Title: Fibp FGF1 intracellular binding protein in Rattus norvegicus

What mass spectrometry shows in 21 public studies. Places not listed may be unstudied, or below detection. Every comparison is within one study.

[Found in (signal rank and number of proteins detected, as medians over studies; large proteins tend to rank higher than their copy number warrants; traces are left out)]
  frontal cortex: rank 2200 of 5800 (2 studies, 1500 to 3000)
  INS-1E cells: rank 3400 of 10000 (1 study)
  medial amygdala: rank 2300 of 4500 (1 study)
  NR8383 cells: rank 2900 of 6000 (1 study)
  spinal cord: rank 3100 of 6900 (2 studies, 2600 to 3700)
  nucleus accumbens: rank 3000 of 5900 (2 studies, 2700 to 3300)
  hippocampus: rank 3500 of 6800 (4 studies, 2700 to 3700)
  cerebellar white matter: rank 3000 of 4900 (1 study)
  cerebellum molecular layer: rank 3100 of 5100 (1 study)
  neurointermediate lobe of pituitary: rank 3900 of 7300 (2 studies, 3400 to 4300)
  heart: rank 3900 of 6700 (1 study)
  glomerulus: rank 3900 of 6200 (1 study)
  testis: rank 3800 of 5600 (1 study)
  kidney: rank 4700 of 7600 (2 studies, 4700 to 4800)

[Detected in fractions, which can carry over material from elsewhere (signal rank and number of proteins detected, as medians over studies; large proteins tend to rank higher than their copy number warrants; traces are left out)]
  INS-1E cells, nucleus: rank 1700 of 9300 (1 study)
  INS-1E cells, membranes: rank 2500 of 9300 (1 study)

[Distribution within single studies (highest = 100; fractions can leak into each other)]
  fractions of INS-1E cells: nucleus 100, membranes 50, whole 33, cytoplasm 15

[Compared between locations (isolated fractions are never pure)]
  cytoplasm vs total lysate, in Rattus norvegicus INS-1E cells: 2.9× lower (n=3)
  nucleus vs total lysate, in Rattus norvegicus INS-1E cells: 2.8× higher (n=3)